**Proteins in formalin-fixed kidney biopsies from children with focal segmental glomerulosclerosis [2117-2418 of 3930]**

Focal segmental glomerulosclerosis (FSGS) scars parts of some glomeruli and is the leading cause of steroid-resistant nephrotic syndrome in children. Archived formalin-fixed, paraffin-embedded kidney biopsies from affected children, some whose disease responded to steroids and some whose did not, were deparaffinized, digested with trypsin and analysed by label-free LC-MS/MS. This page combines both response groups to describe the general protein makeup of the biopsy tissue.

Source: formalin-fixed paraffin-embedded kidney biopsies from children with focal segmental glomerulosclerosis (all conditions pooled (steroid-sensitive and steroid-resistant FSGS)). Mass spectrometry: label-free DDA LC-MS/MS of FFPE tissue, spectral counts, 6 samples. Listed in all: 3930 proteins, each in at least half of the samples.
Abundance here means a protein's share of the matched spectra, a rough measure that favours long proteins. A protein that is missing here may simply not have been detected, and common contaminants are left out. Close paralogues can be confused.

| rank | symbol | amount (ppm) | seen in |
| --- | --- | --- | --- |
| 2117 | SLC25A42 | 95 | 6/6 |
| 2118 | GBP1 | 95 | 5/6 |
| 2119 | SUPV3L1 | 95 | 5/6 |
| 2120 | MRPL9 | 95 | 5/6 |
| 2121 | WDR77 | 95 | 6/6 |
| 2122 | MT-CO1 | 95 | 6/6 |
| 2123 | TFG | 95 | 6/6 |
| 2124 | SLC2A5 | 95 | 5/6 |
| 2125 | CHCHD3 | 95 | 6/6 |
| 2126 | EIF4B | 94 | 6/6 |
| 2127 | COX7A2L | 94 | 5/6 |
| 2128 | DPM1 | 94 | 6/6 |
| 2129 | ERBIN | 94 | 6/6 |
| 2130 | STAB1 | 94 | 6/6 |
| 2131 | EFL1 | 93 | 6/6 |
| 2132 | NBAS | 93 | 6/6 |
| 2133 | DIS3 | 93 | 6/6 |
| 2134 | PDIA5 | 93 | 6/6 |
| 2135 | EHD3 | 93 | 6/6 |
| 2136 | HDGFL3 | 93 | 5/6 |
| 2137 | RMDN1 | 93 | 6/6 |
| 2138 | SEC16A | 93 | 6/6 |
| 2139 | ZYX | 93 | 6/6 |
| 2140 | PPFIBP1 | 93 | 6/6 |
| 2141 | MRPL4 | 93 | 6/6 |
| 2142 | CTNNBL1 | 93 | 6/6 |
| 2143 | BAG3 | 93 | 4/6 |
| 2144 | DDX27 | 93 | 6/6 |
| 2145 | UBA2 | 93 | 6/6 |
| 2146 | PEF1 | 93 | 6/6 |
| 2147 | CDH1 | 93 | 6/6 |
| 2148 | DIAPH1 | 92 | 6/6 |
| 2149 | TRIOBP | 92 | 6/6 |
| 2150 | FUCA2 | 92 | 6/6 |
| 2151 | CHMP2A | 92 | 6/6 |
| 2152 | CLIC2 | 92 | 5/6 |
| 2153 | PTH1R | 92 | 6/6 |
| 2154 | CNPY2 | 92 | 6/6 |
| 2155 | PSMB8 | 92 | 6/6 |
| 2156 | LIN7C | 92 | 4/6 |
| 2157 | PTBP3 | 92 | 6/6 |
| 2158 | PAK2 | 92 | 5/6 |
| 2159 | PURB | 91 | 6/6 |
| 2160 | UROD | 91 | 6/6 |
| 2161 | PPM1F | 91 | 5/6 |
| 2162 | FTO | 91 | 5/6 |
| 2163 | AAK1 | 91 | 5/6 |
| 2164 | PARS2 | 91 | 6/6 |
| 2165 | CLASP2 | 91 | 6/6 |
| 2166 | DRG1 | 91 | 6/6 |
| 2167 | COMMD4 | 91 | 6/6 |
| 2168 | HEBP2 | 91 | 6/6 |
| 2169 | VPS29 | 91 | 6/6 |
| 2170 | AHSA1 | 91 | 6/6 |
| 2171 | RAB8A | 91 | 6/6 |
| 2172 | ACP5 | 91 | 6/6 |
| 2173 | S100A4 | 90 | 5/6 |
| 2174 | RECQL | 90 | 6/6 |
| 2175 | LNPEP | 90 | 6/6 |
| 2176 | ANP32B | 90 | 6/6 |
| 2177 | SHTN1 | 90 | 6/6 |
| 2178 | TSTD1 | 90 | 6/6 |
| 2179 | TPM2 | 90 | 6/6 |
| 2180 | SMIM24 | 90 | 6/6 |
| 2181 | VPS13C | 90 | 5/6 |
| 2182 | PSMB6 | 90 | 6/6 |
| 2183 | ACOT13 | 90 | 6/6 |
| 2184 | EIF3I | 89 | 6/6 |
| 2185 | QNG1 | 89 | 6/6 |
| 2186 | CC2D1A | 89 | 6/6 |
| 2187 | AGTRAP | 89 | 5/6 |
| 2188 | SRSF2 | 89 | 6/6 |
| 2189 | SKP1 | 89 | 6/6 |
| 2190 | WDR11 | 89 | 6/6 |
| 2191 | TTC39B | 89 | 6/6 |
| 2192 | HSPA12B | 89 | 5/6 |
| 2193 | CUL2 | 89 | 6/6 |
| 2194 | RCC1 | 89 | 6/6 |
| 2195 | RCC2 | 89 | 6/6 |
| 2196 | OSBPL10 | 89 | 5/6 |
| 2197 | TBCE | 89 | 6/6 |
| 2198 | GCHFR | 89 | 6/6 |
| 2199 | CARHSP1 | 89 | 6/6 |
| 2200 | LZIC | 89 | 6/6 |
| 2201 | AP3S2 | 89 | 6/6 |
| 2202 | DMTN | 89 | 4/6 |
| 2203 | SUGT1 | 88 | 6/6 |
| 2204 | ALDH1A2 | 88 | 6/6 |
| 2205 | GBF1 | 88 | 6/6 |
| 2206 | PPME1 | 88 | 5/6 |
| 2207 | FIS1 | 88 | 6/6 |
| 2208 | PPP2R5A | 88 | 5/6 |
| 2209 | RPS15 | 88 | 4/6 |
| 2210 | G3BP2 | 88 | 5/6 |
| 2211 | COMMD10 | 88 | 6/6 |
| 2212 | CKAP5 | 88 | 6/6 |
| 2213 | EBP | 88 | 6/6 |
| 2214 | MRPL41 | 88 | 6/6 |
| 2215 | ACOT8 | 88 | 6/6 |
| 2216 | CCDC124 | 88 | 5/6 |
| 2217 | THOC6 | 87 | 6/6 |
| 2218 | C19orf25 | 87 | 6/6 |
| 2219 | ISYNA1 | 87 | 5/6 |
| 2220 | SGSH | 87 | 6/6 |
| 2221 | NECTIN2 | 87 | 6/6 |
| 2222 | GLTP | 87 | 6/6 |
| 2223 | NIPSNAP2 | 87 | 6/6 |
| 2224 | ARHGAP17 | 86 | 6/6 |
| 2225 | TUBGCP3 | 86 | 6/6 |
| 2226 | PPM1B | 86 | 6/6 |
| 2227 | DDI2 | 86 | 5/6 |
| 2228 | ARVCF | 86 | 6/6 |
| 2229 | PDSS2 | 86 | 6/6 |
| 2230 | UBE4A | 86 | 6/6 |
| 2231 | GMPPB | 86 | 6/6 |
| 2232 | PDCD10 | 86 | 6/6 |
| 2233 | FCHO2 | 86 | 6/6 |
| 2234 | SRP9 | 86 | 6/6 |
| 2235 | LDAH | 86 | 6/6 |
| 2236 | TRAPPC4 | 86 | 6/6 |
| 2237 | SERPINB9 | 86 | 6/6 |
| 2238 | SYNPO2 | 86 | 5/6 |
| 2239 | ELMO1 | 86 | 5/6 |
| 2240 | CPM | 86 | 6/6 |
| 2241 | RPL32 | 86 | 6/6 |
| 2242 | A1BG | 86 | 6/6 |
| 2243 | TBC1D24 | 86 | 6/6 |
| 2244 | KYAT3 | 86 | 6/6 |
| 2245 | DOCK1 | 85 | 6/6 |
| 2246 | KPNA6 | 85 | 6/6 |
| 2247 | DDX21 | 85 | 6/6 |
| 2248 | FOXRED1 | 85 | 6/6 |
| 2249 | H2BC1 | 85 | 6/6 |
| 2250 | EIF3M | 85 | 6/6 |
| 2251 | SEC11A | 85 | 6/6 |
| 2252 | PANK4 | 85 | 6/6 |
| 2253 | EFEMP1 | 85 | 6/6 |
| 2254 | PSPH | 85 | 6/6 |
| 2255 | COMMD8 | 85 | 6/6 |
| 2256 | RAB11FIP3 | 85 | 6/6 |
| 2257 | PAIP1 | 85 | 6/6 |
| 2258 | SCRN1 | 85 | 5/6 |
| 2259 | RAB29 | 84 | 6/6 |
| 2260 | MRPS25 | 84 | 6/6 |
| 2261 | H2AZ1 | 84 | 6/6 |
| 2262 | TBC1D17 | 84 | 6/6 |
| 2263 | VBP1 | 84 | 6/6 |
| 2264 | GADD45GIP1 | 84 | 5/6 |
| 2265 | AIP | 84 | 6/6 |
| 2266 | DOCK6 | 84 | 6/6 |
| 2267 | SLC2A2 | 84 | 6/6 |
| 2268 | SYMPK | 84 | 6/6 |
| 2269 | ITPRID2 | 84 | 5/6 |
| 2270 | HLA-DRB1 | 84 | 6/6 |
| 2271 | HDAC1 | 84 | 6/6 |
| 2272 | NIF3L1 | 84 | 5/6 |
| 2273 | EIF3J | 84 | 6/6 |
| 2274 | PSMD8 | 84 | 6/6 |
| 2275 | GDPD3 | 84 | 6/6 |
| 2276 | MRI1 | 84 | 6/6 |
| 2277 | TEX10 | 83 | 6/6 |
| 2278 | OXSM | 83 | 5/6 |
| 2279 | H1-10 | 83 | 6/6 |
| 2280 | DAZAP1 | 83 | 6/6 |
| 2281 | CSTF2 | 83 | 6/6 |
| 2282 | RPS6KA3 | 83 | 6/6 |
| 2283 | ARHGAP18 | 83 | 6/6 |
| 2284 | FAM162A | 83 | 6/6 |
| 2285 | ALG2 | 82 | 6/6 |
| 2286 | RRAS2 | 82 | 6/6 |
| 2287 | SORT1 | 82 | 6/6 |
| 2288 | RPL22 | 82 | 6/6 |
| 2289 | WASL | 82 | 6/6 |
| 2290 | TMEM256 | 82 | 6/6 |
| 2291 | RDH14 | 82 | 6/6 |
| 2292 | CDK11A | 82 | 6/6 |
| 2293 | AP1S1 | 82 | 6/6 |
| 2294 | TMEM192 | 82 | 6/6 |
| 2295 | NUDT5 | 82 | 6/6 |
| 2296 | CD9 | 82 | 6/6 |
| 2297 | PON2 | 82 | 6/6 |
| 2298 | IDI1 | 82 | 5/6 |
| 2299 | ERH | 82 | 6/6 |
| 2300 | MAGED2 | 82 | 6/6 |
| 2301 | SNRNP40 | 82 | 6/6 |
| 2302 | TRAPPC3 | 81 | 6/6 |
| 2303 | PRP4K | 81 | 6/6 |
| 2304 | RPS28 | 81 | 6/6 |
| 2305 | TUBB6 | 81 | 5/6 |
| 2306 | TBCB | 81 | 6/6 |
| 2307 | TOMM40 | 81 | 6/6 |
| 2308 | POLDIP3 | 81 | 6/6 |
| 2309 | EFHD2 | 81 | 6/6 |
| 2310 | H2AC7 | 81 | 6/6 |
| 2311 | COPS3 | 81 | 6/6 |
| 2312 | ARPC5L | 81 | 6/6 |
| 2313 | MRPS5 | 81 | 5/6 |
| 2314 | UFM1 | 81 | 5/6 |
| 2315 | FKBP1A | 81 | 6/6 |
| 2316 | MPDU1 | 81 | 6/6 |
| 2317 | UFSP2 | 81 | 6/6 |
| 2318 | XYLB | 81 | 6/6 |
| 2319 | PGM3 | 81 | 5/6 |
| 2320 | L1CAM | 81 | 6/6 |
| 2321 | HEATR1 | 81 | 6/6 |
| 2322 | SLK | 81 | 6/6 |
| 2323 | RALA | 81 | 6/6 |
| 2324 | ERC1 | 81 | 6/6 |
| 2325 | WDR7 | 81 | 6/6 |
| 2326 | MRPL28 | 81 | 6/6 |
| 2327 | MRC2 | 81 | 6/6 |
| 2328 | SCAMP2 | 81 | 6/6 |
| 2329 | NLN | 81 | 6/6 |
| 2330 | ARMC10 | 81 | 5/6 |
| 2331 | DENND10 | 80 | 6/6 |
| 2332 | BAX | 80 | 6/6 |
| 2333 | ATP6V1C2 | 80 | 5/6 |
| 2334 | POLR2A | 80 | 6/6 |
| 2335 | PEX6 | 80 | 6/6 |
| 2336 | CLPP | 80 | 5/6 |
| 2337 | SLC2A1 | 79 | 6/6 |
| 2338 | SH3GL2 | 79 | 6/6 |
| 2339 | PDS5B | 79 | 6/6 |
| 2340 | RBM42 | 79 | 6/6 |
| 2341 | NAPSA | 79 | 6/6 |
| 2342 | MRC1 | 79 | 4/6 |
| 2343 | UBA3 | 79 | 4/6 |
| 2344 | STIM1 | 79 | 6/6 |
| 2345 | DEK | 79 | 6/6 |
| 2346 | LTBP1 | 79 | 5/6 |
| 2347 | ST13P5 | 79 | 6/6 |
| 2348 | UBE2I | 79 | 6/6 |
| 2349 | MYO1E | 79 | 6/6 |
| 2350 | UBA6 | 79 | 5/6 |
| 2351 | IGHG3 | 78 | 5/6 |
| 2352 | OGT | 78 | 5/6 |
| 2353 | RARRES2 | 78 | 5/6 |
| 2354 | MOCS1 | 78 | 6/6 |
| 2355 | BUD31 | 78 | 6/6 |
| 2356 | PFDN2 | 78 | 6/6 |
| 2357 | DCTN3 | 78 | 6/6 |
| 2358 | EXOC2 | 78 | 6/6 |
| 2359 | TOM1L2 | 78 | 6/6 |
| 2360 | GHDC | 78 | 6/6 |
| 2361 | LUC7L2 | 78 | 6/6 |
| 2362 | TSFM | 77 | 6/6 |
| 2363 | MUC1 | 77 | 6/6 |
| 2364 | HGS | 77 | 6/6 |
| 2365 | SLC5A9 | 77 | 6/6 |
| 2366 | TOMM34 | 77 | 5/6 |
| 2367 | LSM14A | 77 | 6/6 |
| 2368 | AKR1C1 | 76 | 4/6 |
| 2369 | TM9SF3 | 76 | 6/6 |
| 2370 | NUP133 | 76 | 6/6 |
| 2371 | NUDT16L1 | 76 | 6/6 |
| 2372 | SH3BGRL2 | 76 | 6/6 |
| 2373 | NT5C2 | 76 | 5/6 |
| 2374 | MAPK3 | 76 | 6/6 |
| 2375 | RPL19 | 76 | 6/6 |
| 2376 | MMAB | 76 | 6/6 |
| 2377 | GAR1 | 76 | 6/6 |
| 2378 | RAP1A | 76 | 6/6 |
| 2379 | SPG7 | 76 | 5/6 |
| 2380 | PFDN5 | 76 | 6/6 |
| 2381 | ASPSCR1 | 76 | 6/6 |
| 2382 | PES1 | 75 | 5/6 |
| 2383 | C8G | 75 | 6/6 |
| 2384 | DHRS11 | 75 | 6/6 |
| 2385 | U2AF1 | 75 | 6/6 |
| 2386 | WBP11 | 75 | 6/6 |
| 2387 | ASAP2 | 75 | 6/6 |
| 2388 | LIG3 | 75 | 6/6 |
| 2389 | GOSR1 | 75 | 6/6 |
| 2390 | IDNK | 75 | 6/6 |
| 2391 | WASH2P | 75 | 6/6 |
| 2392 | TMEM11 | 75 | 6/6 |
| 2393 | SNU13 | 75 | 6/6 |
| 2394 | NUP160 | 75 | 5/6 |
| 2395 | SCYL2 | 74 | 6/6 |
| 2396 | FAF2 | 74 | 6/6 |
| 2397 | ARMC1 | 74 | 6/6 |
| 2398 | AASDHPPT | 74 | 6/6 |
| 2399 | FTSJ3 | 74 | 6/6 |
| 2400 | LONP2 | 74 | 6/6 |
| 2401 | NDUFAF7 | 74 | 5/6 |
| 2402 | DPY30 | 74 | 5/6 |
| 2403 | RMND1 | 74 | 6/6 |
| 2404 | ELOB | 74 | 6/6 |
| 2405 | MYADM | 74 | 6/6 |
| 2406 | DCAKD | 74 | 6/6 |
| 2407 | DCPS | 74 | 6/6 |
| 2408 | REXO2 | 74 | 6/6 |
| 2409 | RANBP1 | 74 | 6/6 |
| 2410 | GCSH | 74 | 6/6 |
| 2411 | PTPN11 | 74 | 6/6 |
| 2412 | SLC2A9 | 74 | 6/6 |
| 2413 | GALNT14 | 74 | 6/6 |
| 2414 | MIOS | 74 | 6/6 |
| 2415 | RAP2B | 74 | 6/6 |
| 2416 | PLAA | 74 | 6/6 |
| 2417 | CPSF7 | 74 | 6/6 |
| 2418 | PSMG1 | 74 | 6/6 |